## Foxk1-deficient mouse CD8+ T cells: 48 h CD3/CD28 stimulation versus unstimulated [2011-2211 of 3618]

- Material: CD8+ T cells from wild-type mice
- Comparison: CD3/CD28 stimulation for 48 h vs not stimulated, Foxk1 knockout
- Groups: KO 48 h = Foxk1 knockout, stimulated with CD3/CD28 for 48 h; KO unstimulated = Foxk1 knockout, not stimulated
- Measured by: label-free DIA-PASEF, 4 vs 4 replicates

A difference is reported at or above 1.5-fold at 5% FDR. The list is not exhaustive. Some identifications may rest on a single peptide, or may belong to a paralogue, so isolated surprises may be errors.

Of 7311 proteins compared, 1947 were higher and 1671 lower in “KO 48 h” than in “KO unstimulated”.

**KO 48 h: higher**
Ubiquinol-cytochrome c reductase complex assembly factor 2 (Uqcc2) [Q9CQY6]: 2.1x, 4/4 agree; eEF1A lysine and N-terminal methyltransferase (Mettl13) [Q91YR5]: 2.1x, 4/4 agree; Importin-4 (Ipo4) [Q8VI75]: 2.1x, 4/4 agree; Four and a half LIM domains protein 1 (Fhl1) [P97447]: 2.1x, 4/4 agree; Eukaryotic translation initiation factor 3 subunit M (Eif3m) [Q99JX4]: 2.1x, 4/4 agree; ER degradation-enhancing alpha-mannosidase-like protein 2 (Edem2) [Q8BJT9]: 2.1x, 4/4 agree; L-aminoadipate-semialdehyde dehydrogenase-phosphopantetheinyl transferase (Aasdhppt) [Q9CQF6]: 2.1x, 4/4 agree; Tax1-binding protein 1 homolog (Tax1bp1) [Q3UKC1]: 2.1x, 4/4 agree; Ras-related protein Rab-8B (Rab8b) [P61028]: 2.1x, 4/4 agree; Muscleblind-like protein 3 (Mbnl3) [Q8R003]: 2.1x, 4/4 agree; Protein CDV3 (Cdv3) [Q4VAA2]: 2.1x, 4/4 agree; HAUS augmin-like complex subunit 4 (Haus4) [Q8BFT2]: 2.1x, 4/4 agree; CCR4-NOT transcription complex subunit 6 (Cnot6) [Q8K3P5]: 2.1x, 4/4 agree; Gephyrin (Gphn) [A0JNY3]: 2.1x, 4/4 agree; Peptidyl-prolyl cis-trans isomerase D (Ppid) [Q9CR16]: 2.1x, 4/4 agree; Eukaryotic translation initiation factor 3 subunit I (Eif3i) [Q9QZD9]: 2.1x, 4/4 agree; Myb-binding protein 1A (Mybbp1a) [Q7TPV4]: 2.1x, 4/4 agree; ESF1 homolog (Esf1) [Q3V1V3]: 2.1x, 4/4 agree; Eukaryotic translation initiation factor 3 subunit B (Eif3b) [Q8JZQ9]: 2.1x, 4/4 agree; Eukaryotic translation initiation factor 2 subunit 2 (Eif2s2) [Q99L45]: 2.1x, 4/4 agree.
Polycomb protein Suz12 (Suz12) [Q80U70]: 2.1x, 4/4 agree; ATP-dependent RNA helicase DDX24 (Ddx24) [Q9ESV0]: 2.1x, 4/4 agree; Polyprenol dehydrogenase (Dhrsx) [Q8VBZ0]: 2.1x, 4/4 agree; Pannexin-1 (Panx1) [Q9JIP4]: 2.1x, 4/4 agree; Protein LSM12 (Lsm12) [Q9D0R8]: 2.1x, 4/4 agree; Vesicle transport protein USE1 (Use1) [Q9CQ56]: 2.1x, 4/4 agree; MICOS complex subunit Mic25 (Chchd6) [Q91VN4]: 2.1x, 4/4 agree; tRNA (carboxymethyluridine(34)-5-O)-methyltransferase ALKBH8 (Alkbh8) [Q80Y20]: 2.1x, 4/4 agree; FAST kinase domain-containing protein 2, mitochondrial (Fastkd2) [Q922E6]: 2.1x, 4/4 agree; Very long chain fatty acid elongase 1 (Elovl1) [Q9JLJ5]: 2.1x, 4/4 agree; Origin recognition complex subunit 3 (Orc3) [Q9JK30]: 2.1x, 4/4 agree; Cap-specific mRNA (nucleoside-2'-O-)-methyltransferase 2 (Cmtr2) [Q8BWQ4]: 2.1x, 4/4 agree; DNA-dependent metalloprotease SPRTN (Sprtn) [G3X912]: 2.1x, 4/4 agree; Nucleolar protein 11 (Nol11) [Q8BJW5]: 2.1x, 4/4 agree; Ceramide synthase 6 (Cers6) [Q8C172]: 2.1x, 4/4 agree; WD repeat-containing protein 48 (Wdr48) [Q8BH57]: 2.1x, 4/4 agree; Large ribosomal subunit protein mL46 (Mrpl46) [Q9EQI8]: 2.1x, 4/4 agree; Up-regulator of cell proliferation (Urgcp) [Q5NCI0]: 2.1x, 4/4 agree; Sarcoplasmic/endoplasmic reticulum calcium ATPase 2 (Atp2a2) [O55143]: 2.1x, 4/4 agree; Mitochondrial intermediate peptidase (Mipep) [A6H611]: 2.1x, 4/4 agree.
ATP-dependent DNA helicase DDX11 (Ddx11) [Q6AXC6]: 2.1x, 4/4 agree; Tubulin-specific chaperone E (Tbce) [Q8CIV8]: 2.1x, 4/4 agree; Glycine--tRNA ligase (Gars1) [Q9CZD3]: 2.1x, 4/4 agree; Serine/threonine-protein kinase RIO1 (Riok1) [Q922Q2]: 2.1x, 4/4 agree; AP-4 complex subunit mu-1 (Ap4m1) [Q9JKC7]: 2.1x, 4/4 agree; N-terminal amino-acid N(alpha)-acetyltransferase NatA (Naa12) [Q9CQX6]: 2.1x, 4/4 agree; Zinc finger protein ZFPM1 (Zfpm1) [O35615]: 2.1x, 4/4 agree; Homer protein homolog 1 (Homer1) [Q9Z2Y3]: 2.1x, 4/4 agree; U3 small nucleolar RNA-associated protein 6 homolog (Utp6) [Q8VCY6]: 2.1x, 4/4 agree; BCL-6 corepressor (Bcor) [Q8CGN4]: 2.1x, 4/4 agree; Large ribosomal subunit protein uL14m (Mrpl14) [Q9D1I6]: 2x, 4/4 agree; Origin recognition complex subunit 2 (Orc2) [Q60862]: 2x, 4/4 agree; Anaphase-promoting complex subunit 11 (Anapc11) [Q9CPX9]: 2x, 4/4 agree; Golgi integral membrane protein 4 (Golim4) [Q8BXA1]: 2x, 4/4 agree; Large ribosomal subunit protein bL17m (Mrpl17) [Q9D8P4]: 2x, 4/4 agree; Ataxin-2 (Atxn2) [O70305]: 2x, 4/4 agree; Induced myeloid leukemia cell differentiation protein Mcl-1 homolog (Mcl1) [P97287]: 2x, 4/4 agree; Serine/threonine-protein phosphatase 6 regulatory ankyrin repeat subunit A (Ankrd28) [Q505D1]: 2x, 4/4 agree; Arfaptin-2 (Arfip2) [Q8K221]: 2x, 4/4 agree; Ubiquitin-conjugating enzyme E2 E3 (Ube2e3) [P52483]: 2x, 4/4 agree.
Polycomb group RING finger protein 1 (Pcgf1) [Q8R023]: 2x, 4/4 agree; Leptin receptor gene-related protein (Leprot) [O89013]: 2x, 4/4 agree; DNA-directed RNA polymerases I and III subunit RPAC1 (Polr1c) [P52432]: 2x, 4/4 agree; Neurochondrin (Ncdn) [Q9Z0E0]: 2x, 4/4 agree; Nucleolar RNA helicase 2 (Ddx21) [Q9JIK5]: 2x, 4/4 agree; Large ribosomal subunit protein eL30 (Rpl30) [P62889]: 2x, 4/4 agree; Tetraspanin-6 (Tspan6) [O70401]: 2x, 3/3 agree; Small ribosomal subunit protein mS25 (Mrps25) [Q9D125]: 2x, 4/4 agree; Putative divalent cation/proton antiporter TMEM165 (Tmem165) [P52875]: 2x, 4/4 agree; WD repeat-containing protein 74 (Wdr74) [Q8VCG3]: 2x, 4/4 agree; PMS1 homolog 1, mismatch repair system component (Pms1) [Q8K119]: 2x, 4/4 agree; Cullin-2 (Cul2) [Q9D4H8]: 2x, 4/4 agree; Electrogenic aspartate/glutamate antiporter SLC25A13, mitochondrial (Slc25a13) [Q9QXX4]: 2x, 4/4 agree; Short transient receptor potential channel 4-associated protein (Trpc4ap) [Q9JLV2]: 2x, 4/4 agree; Developmentally-regulated GTP-binding protein 2 (Drg2) [Q9QXB9]: 2x, 4/4 agree; Small ribosomal subunit protein bS6m (Mrps6) [P58064]: 2x, 4/4 agree; UPF0415 protein C7orf25 homolog (Q91WD4): 2x, 4/4 agree; Roquin-1 (Rc3h1) [Q4VGL6]: 2x, 4/4 agree; Succinate dehydrogenase assembly factor 2, mitochondrial (Sdhaf2) [Q8C6I2]: 2x, 3/3 agree; Predicted gene 20431 (Gm20431) [E9PY39]: 2x, 4/4 agree.
Segment polarity protein dishevelled homolog DVL-1 (Dvl1) [P51141]: 2x, 3/3 agree; DNA polymerase kappa (Polk) [Q9QUG2]: 2x, 4/4 agree; Calcium release-activated calcium channel protein 1 (Orai1) [Q8BWG9]: 2x, 4/4 agree; BICD family-like cargo adapter 1 (Bicdl1) [A0JNT9]: 2x, 4/4 agree; N-alpha-acetyltransferase 16, NatA auxiliary subunit (Naa16) [Q9DBB4]: 2x, 4/4 agree; Large ribosomal subunit protein bL27m (Mrpl27) [Q99N92]: 2x, 4/4 agree; TNF receptor-associated factor 4 (Traf4) [Q61382]: 2x, 4/4 agree; Amyloid protein-binding protein 2 (Appbp2) [Q9DAX9]: 2x, 4/4 agree; Small ribosomal subunit protein uS9m (Mrps9) [Q9D7N3]: 2x, 4/4 agree; Cyclin-dependent kinase 7 (Cdk7) [Q03147]: 2x, 4/4 agree; ADP-ribosylation factor-like protein 6-interacting protein 1 (Arl6ip1) [Q9JKW0]: 2x, 4/4 agree; RNA polymerase II-associated protein 1 (Rpap1) [Q80TE0]: 2x, 4/4 agree; Nuclear factor NF-kappa-B p105 subunit (Nfkb1) [P25799]: 2x, 4/4 agree; Eukaryotic translation elongation factor 1 epsilon-1 (Eef1e1) [Q9D1M4]: 2x, 4/4 agree; Heterogeneous nuclear ribonucleoprotein D-like (Hnrnpdl) [Q9Z130]: 2x, 4/4 agree; Eukaryotic translation initiation factor 3 subunit A (Eif3a) [P23116]: 2x, 4/4 agree; Probable RNA polymerase II nuclear localization protein SLC7A6OS (Slc7a6os) [Q7TPE5]: 2x, 4/4 agree; Proteasome assembly chaperone 2 (Psmg2) [Q9EST4]: 2x, 4/4 agree; Eukaryotic peptide chain release factor subunit 1 (Etf1) [Q8BWY3]: 2x, 4/4 agree; Protein NDRG1 (Ndrg1) [Q62433]: 2x, 4/4 agree.

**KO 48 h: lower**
Translocating chain-associated membrane protein 1 (Tram1) [Q91V04]: 2.1x, 4/4 agree; WD repeat-containing protein 44 (Wdr44) [Q6NVE8]: 2.1x, 4/4 agree; NADPH-dependent 3-demethoxyubiquinone 3-hydroxylase, mitochondrial (Coq7) [P97478]: 2.1x, 4/4 agree; Methyl-CpG-binding domain protein 1 (Mbd1) [Q9Z2E2]: 2.1x, 4/4 agree; Caspase-9 (Casp9) [Q8C3Q9]: 2.1x, 3/3 agree; Ribosyldihydronicotinamide dehydrogenase [quinone] (Nqo2) [Q9JI75]: 2.1x, 4/4 agree; Protein SSXT (Ss18) [Q62280]: 2.1x, 4/4 agree; Migration and invasion enhancer 1 (Mien1) [Q9CQ86]: 2.1x, 3/3 agree; Glutathione S-transferase Mu 1 (Gstm1) [P10649]: 2.1x, 4/4 agree; Keratin, type II cytoskeletal 7 (Krt7) [Q9DCV7]: 2.1x, 3/3 agree; Interactor protein for cytohesin exchange factors 1 (Ipcef1) [Q5DU31]: 2.1x, 4/4 agree; Flotillin-2 (Flot2) [Q60634]: 2.1x, 4/4 agree; Interleukin-1 receptor-associated kinase 4 (Irak4) [Q8R4K2]: 2.1x, 4/4 agree; Chromobox protein homolog 3 (Cbx3) [P23198]: 2.1x, 4/4 agree; Propionyl-CoA carboxylase alpha chain, mitochondrial (Pcca) [Q91ZA3]: 2.1x, 4/4 agree; Unconventional myosin-XVIIIa (Myo18a) [Q9JMH9]: 2.1x, 4/4 agree; Cancer-related nucleoside-triphosphatase homolog (Ntpcr) [Q9CQA9]: 2.1x, 4/4 agree; Platelet endothelial cell adhesion molecule (Pecam1) [Q08481]: 2.1x, 4/4 agree; G protein-coupled receptor kinase (Grk6) [A0A286YDA5]: 2.1x, 4/4 agree; Death domain-associated protein 6 (Daxx) [Q3UKR0]: 2.1x, 4/4 agree; Centrosome-associated protein CEP250 (Cep250) [Q60952]: 2.1x, 4/4 agree; Xaa-Pro dipeptidase (Pepd) [Q11136]: 2.1x, 4/4 agree; NPC intracellular cholesterol transporter 1 (Npc1) [O35604]: 2.1x, 4/4 agree.
Centrosomal protein of 57 kDa (Cep57) [Q8CEE0]: 2.1x, 4/4 agree; Sphingosine-1-phosphate lyase 1 (Sgpl1) [Q8R0X7]: 2.1x, 4/4 agree; Regulator of microtubule dynamics protein 1 (Rmdn1) [Q9DCV4]: 2.1x, 3/3 agree; Prolyl-tRNA synthetase associated domain-containing protein 1 (Prorsd1) [Q9D820]: 2.1x, 3/3 agree; Heparan-alpha-glucosaminide N-acetyltransferase (Hgsnat) [Q3UDW8]: 2.1x, 4/4 agree; Actin nucleation-promoting factor WAS (Was) [P70315]: 2.1x, 4/4 agree; MOB-like protein phocein (Mob4) [Q6PEB6]: 2.1x, 4/4 agree; Vesicle-trafficking protein SEC22b (Sec22b) [O08547]: 2x, 4/4 agree; BPTF-associated chromatin complex component 1 (Bacc1) [Q9DCT6]: 2x, 4/4 agree; U11/U12 small nuclear ribonucleoprotein 35 kDa protein (Snrnp35) [Q9D384]: 2x, 3/3 agree; Mitogen-activated protein kinase kinase kinase 3 (Map3k3) [Q61084]: 2x, 4/4 agree; Phostensin (Ppp1r18) [Q8BQ30]: 2x, 4/4 agree; Medium-chain specific acyl-CoA dehydrogenase, mitochondrial (Acadm) [P45952]: 2x, 4/4 agree; Core-binding factor subunit beta (Cbfb) [Q08024]: 2x, 4/4 agree; Protein FRG1 (Frg1) [P97376]: 2x, 4/4 agree; Delta(3,5)-Delta(2,4)-dienoyl-CoA isomerase, mitochondrial (Ech1) [O35459]: 2x, 4/4 agree; Polypeptide N-acetylgalactosaminyltransferase 10 (Galnt10) [Q6P9S7]: 2x, 4/4 agree; Probable aminopeptidase NPEPL1 (Npepl1) [Q6NSR8]: 2x, 4/4 agree; Acyl-CoA-binding domain-containing protein 5 (Acbd5) [Q5XG73]: 2x, 4/4 agree; Phosphatidylinositol 3,4,5-trisphosphate 3-phosphatase and dual-specificity protein phosphatase PTEN (Pten) [O08586]: 2x, 4/4 agree; Ras and Rab interactor 3 (Rin3) [P59729]: 2x, 4/4 agree; E3 ubiquitin-protein ligase NEDD4-like (Nedd4l) [Q8CFI0]: 2x, 4/4 agree; NADH-ubiquinone oxidoreductase chain 3 (mt-Nd3) [P03899]: 2x, 4/4 agree.
DnaJ homolog subfamily A member 4 (Dnaja4) [Q9JMC3]: 2x, 4/4 agree; AT-rich interactive domain-containing protein 4A (Arid4a) [F8VPQ2]: 2x, 4/4 agree; WD repeat-containing protein 91 (Wdr91) [Q7TMQ7]: 2x, 4/4 agree; NADH dehydrogenase [ubiquinone] flavoprotein 2, mitochondrial (Ndufv2) [Q9D6J6]: 2x, 4/4 agree; Methionine-R-sulfoxide reductase B1 (Msrb1) [Q9JLC3]: 2x, 4/4 agree; Protein phosphatase 1M (Ppm1m) [Q8BU27]: 2x, 2/2 agree; Protein CutA (Cuta) [Q9CQ89]: 2x, 3/3 agree; Nuclear factor of activated T-cells c3 isoform IB-deltaXa (Nfatc3) [Q3UZ64]: 2x, 4/4 agree; Mitochondrial outer membrane protein SLC25A46 (Slc25a46) [Q9CQS4]: 2x, 4/4 agree; Argininosuccinate synthase (Ass1) [P16460]: 2x, 4/4 agree; Centrobin (Cntrob) [Q8CB62]: 2x, 4/4 agree; Hexokinase-1 (Hk1) [P17710]: 2x, 4/4 agree; NF-kappa-B essential modulator (Ikbkg) [O88522]: 2x, 4/4 agree; GTPase IMAP family member 5 (Gimap5) [Q8BWF2]: 2x, 4/4 agree; Proline-rich protein 12 (Prr12) [E9PYL2]: 2x, 4/4 agree; Programmed cell death protein 10 (Pdcd10) [Q8VE70]: 2x, 4/4 agree; Perilipin-3 (Plin3) [Q9DBG5]: 2x, 4/4 agree; ATP-binding cassette sub-family D member 1 (Abcd1) [P48410]: 2x, 4/4 agree; Glucosamine-6-phosphate deaminase 2 (Gnpda2) [Q9CRC9]: 2x, 4/4 agree; Acetyl-CoA acetyltransferase, mitochondrial (Acat1) [Q8QZT1]: 2x, 4/4 agree; Mitochondrial peptide methionine sulfoxide reductase (Msra) [Q9D6Y7]: 2x, 4/4 agree; 5'-AMP-activated protein kinase subunit beta-1 (Prkab1) [Q9R078]: 2x, 4/4 agree; Filamin A interacting protein 1-like (Filip1l) [E0CYM1]: 2x, 4/4 agree.
TBC1 domain family member 20 (Tbc1d20) [Q9D9I4]: 2x, 3/3 agree; Histone deacetylase complex subunit SAP30L (Sap30l) [Q5SQF8]: 2x, 4/4 agree; Calcium/calmodulin-dependent protein kinase type 1D (Camk1d) [Q8BW96]: 2x, 4/4 agree; Rho-related GTP-binding protein RhoF (Rhof) [Q8BYP3]: 2x, 4/4 agree; RNA-binding protein Raly (Raly) [Q64012]: 2x, 4/4 agree; Nuclear factor of activated T-cells, cytoplasmic 2 (Nfatc2) [Q60591]: 2x, 4/4 agree; Filamin-C (Flnc) [Q8VHX6]: 2x, 3/3 agree; Centrosomal protein POC5 (Poc5) [Q9DBS8]: 2x, 4/4 agree; AP-5 complex subunit zeta-1 (Ap5z1) [Q3U829]: 2x, 4/4 agree; Phosphofurin acidic cluster sorting protein 1 (Pacs1) [Q8K212]: 2x, 4/4 agree; Clathrin light chain B (Cltb) [Q6IRU5]: 2x, 4/4 agree; Transmembrane protein 243, mitochondrial (Tmem243) [A0A0G2JEH3]: 2x, 4/4 agree; Natural resistance-associated macrophage protein 2 (Slc11a2) [P49282]: 2x, 4/4 agree; Transcription factor A, mitochondrial (Tfam) [P40630]: 2x, 4/4 agree; Molybdenum cofactor biosynthesis protein 1 (Mocs1) [Q5RKZ7]: 2x, 4/4 agree; Coiled-coil domain-containing protein 102A (Ccdc102a) [Q3TMW1]: 2x, 3/3 agree; Protein TESPA1 (Tespa1) [Q3U132]: 2x, 3/3 agree; NADH dehydrogenase [ubiquinone] 1 alpha subcomplex subunit 2 (Ndufa2) [Q9CQ75]: 2x, 4/4 agree; Ninein (Nin) [Q61043]: 2x, 4/4 agree; SWI/SNF related, matrix associated, actin dependent regulator of chromatin, subfamily c, member 2 (Smarcc2) [Q3UID0]: 2x, 4/4 agree; Copine-1 (Cpne1) [Q8C166]: 2x, 4/4 agree; Ubiquitin-associated domain-containing protein 2 (Ubac2) [Q8R1K1]: 2x, 4/4 agree; Src kinase-associated phosphoprotein 1 (Skap1) [Q3UUV5]: 2x, 4/4 agree.
Charged multivesicular body protein 1a (Chmp1a) [Q921W0]: 2x, 4/4 agree; Sulfite oxidase, mitochondrial (Suox) [Q8R086]: 2x, 4/4 agree; 182 kDa tankyrase-1-binding protein (Tnks1bp1) [P58871]: 2x, 4/4 agree; Fumarylacetoacetase (Fah) [P35505]: 2x, 3/3 agree; Host cell factor 1 (Hcfc1) [Q61191]: 2x, 4/4 agree; Glutathione S-transferase LANCL1 (Lancl1) [O89112]: 2x, 4/4 agree; Mitochondrial import inner membrane translocase subunit Tim9 (Timm9) [Q9WV98]: 2x, 3/3 agree; Trifunctional enzyme subunit alpha, mitochondrial (Hadha) [Q8BMS1]: 2x, 4/4 agree; DCC-interacting protein 13-beta (Appl2) [Q8K3G9]: 2x, 4/4 agree.